**AEP3 ATPase expression protein 3 in Saccharomyces cerevisiae [Q12089]**

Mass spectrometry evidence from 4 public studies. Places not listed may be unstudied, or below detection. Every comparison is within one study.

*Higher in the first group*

- oleate vs glucose as carbon source [whole cells of Saccharomyces cerevisiae strain BY4741]: quantified only in oleate (n=4)

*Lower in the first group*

- nitrogen limitation (C/N 50) vs carbon limitation [Saccharomyces cerevisiae chemostat cultures at dilution rate 0.2 per hour]: 1.3x (n=2)

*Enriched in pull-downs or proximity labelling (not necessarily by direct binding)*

- HA-PUB1 mutant N pull-down vs background control pull-down [anti-HA pull-downs from Saccharomyces cerevisiae cell lysates]: quantified only in PUB1 mutant N (n=5)
- DestniID-Odc1 proximity labeling vs empty-vector control [streptavidin pull-downs of desthiobiotin-labeled proteins from Saccharomyces cerevisiae cells]: quantified only in DestniID-Odc1 (n=3)